HIRD11 (Dehydrin HIRD11) in Arabidopsis thaliana

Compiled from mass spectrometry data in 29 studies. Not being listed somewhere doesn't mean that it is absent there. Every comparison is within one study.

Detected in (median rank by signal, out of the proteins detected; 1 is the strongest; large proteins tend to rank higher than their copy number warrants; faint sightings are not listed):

* seedling — no. 350 of 4900 (11 studies, middle half 170 to 1400)
* embryo — no. 320 of 1900 (1 study)
* whole plant — no. 1800 of 4900 (3 studies, 1300 to 1800)
* rosette — no. 1900 of 4600 (2 studies, 1800 to 2000)
* shoot — no. 2100 of 5200 (4 studies, 610 to 3200)
* cultured cells — no. 2800 of 5100 (2 studies, 2200 to 3400)
* root — no. 4000 of 7100 (4 studies, 250 to 4500)

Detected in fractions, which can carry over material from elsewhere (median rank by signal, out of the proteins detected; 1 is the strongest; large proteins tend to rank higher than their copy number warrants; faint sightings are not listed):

* leaf, endogenous peptides — no. 32 of 210 (1 study)
* leaf, membranes — no. 620 of 2600 (1 study)

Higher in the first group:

* 10 mM KNO3 vs 1 mM KNO3, in nlp7 mutant [roots of 11-day-old Arabidopsis thaliana seedlings]: 1.7× (n=4)
* 150 mM NaCl for 2 days vs untreated, in Col-0 [seedlings of Arabidopsis thaliana Col-0]: 3× (n=3)
* lincomycin vs untreated, in Col-0 [6-day-old Arabidopsis thaliana Col-0 seedlings]: 4.1× (n=3)
* lincomycin vs untreated, in gun1-102 mutant [6-day-old Arabidopsis thaliana gun1-102 mutant seedlings]: 3.3× (n=3)

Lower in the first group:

* top1top2 double knockout vs wild type Col-0 [endogenous peptides extracted from leaves of 6-week-old Arabidopsis thaliana plants]: 7.6× (n=3)
* nitrogen starvation vs control with nitrogen [Arabidopsis thaliana Col-0 plants]: 3.4× (n=4)
* nitrogen starvation vs control with nitrogen, in atg5 knockout [Arabidopsis thaliana plants]: 2.9× (n=4)
* nitrogen starvation vs control with nitrogen, in atg7 knockout [Arabidopsis thaliana plants]: 4.8× (n=4)
* nitrogen starvation vs control with nitrogen, in atg8 nine-gene mutant [Arabidopsis thaliana plants]: 3.5× (n=4)

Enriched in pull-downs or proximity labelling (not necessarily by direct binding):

* YFP-RH3 pull-down vs untransformed control, Pst DC3000 (HopZ1a) inoculated [anti-GFP pull-downs from leaves of adult Arabidopsis thaliana plants inoculated with Pseudomonas syringae pv. tomato DC3000 (HopZ1a)]: quantified only in RH3 HopZ1a (n=3)
* BIN2-YFP-TurboID vs YFP-YFP-TurboID proximity labeling [transgenic Arabidopsis thaliana seedlings expressing TurboID fusions, grown 16 days on 14N or 15N medium]: 3.4× (n=2)
* CRWN1-TurboID pull-down vs wild-type control [streptavidin pull-downs from one-week-old Arabidopsis thaliana seedlings]: 2.4× (n=3)

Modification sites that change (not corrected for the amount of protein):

* K42 ubiquitination (K-ε-GG) (Q9SLJ2): dexamethasone (10 µM, 6 h, VND7 induction) vs mock, in VND7-VP16-GR line [10-day-old Arabidopsis thaliana seedlings]: 2.2× lower (n=4)